Title: Proximity partners of myelin basic protein fused to TurboID in human HEK293T cells

Myelin basic protein (MBP) is a highly basic, natively unfolded structural protein of the myelin sheath and a candidate autoantigen in multiple sclerosis. Human HEK293T cells were transfected with MBP fused to a Flag tag and TurboID, an engineered biotin ligase that covalently biotinylates proteins within a few nanometres. Cells were briefly given biotin, and labelled proteins were captured on streptavidin and identified by mass spectrometry. The comparison is against cells expressing Flag-TurboID alone, which captures the general background of labelling.

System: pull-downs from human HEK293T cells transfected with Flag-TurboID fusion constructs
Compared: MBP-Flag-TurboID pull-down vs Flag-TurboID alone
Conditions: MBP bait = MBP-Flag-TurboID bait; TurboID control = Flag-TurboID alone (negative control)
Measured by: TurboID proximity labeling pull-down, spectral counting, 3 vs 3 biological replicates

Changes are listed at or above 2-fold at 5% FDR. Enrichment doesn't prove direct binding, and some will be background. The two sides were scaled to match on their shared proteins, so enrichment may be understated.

Of 1326 proteins compared, 4 were enriched.

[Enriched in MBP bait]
UTP14A U3 small nucleolar RNA-associated protein 14 homolog A [15-fold, 3/3 agree]
HNRNPA2B1 Heterogeneous nuclear ribonucleoproteins A2/B1 [3.5-fold, 3/3 agree]

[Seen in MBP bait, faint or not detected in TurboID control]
MBP Myelin basic protein [3/3 replicates]
MPHOSPH10 U3 small nucleolar ribonucleoprotein protein MPP10 [3/3 replicates]

Apart from the bait itself, the proteins clearly enriched with MBP include RNA-binding nuclear proteins: hnRNP A2/B1 and two components of the U3 small nucleolar ribonucleoprotein that processes pre-ribosomal RNA (UTP14A and MPP10). Their enrichment fits a strongly basic bait that associates with nucleic-acid-rich structures, but it may reflect nonspecific charge interactions as much as specific partnership. HEK293T cells are not oligodendrocytes, so myelin-specific partners are not expected here.